Pilra – Paired immunoglobulin-like type 2 receptor alpha-like in Rattus norvegicus [F1M5V8]

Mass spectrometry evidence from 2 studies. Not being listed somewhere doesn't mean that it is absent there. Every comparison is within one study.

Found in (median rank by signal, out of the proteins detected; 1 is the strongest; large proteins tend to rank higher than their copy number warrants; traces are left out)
NR8383 cells: #250 of 6000 (1 study)

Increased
3 h after oleic acid vs before treatment [lung tissue of rats]: 1.8x (n=3)
iE-DAP (24 h) vs untreated [rat alveolar macrophage NR8383 cells]: 1.7x (n=4)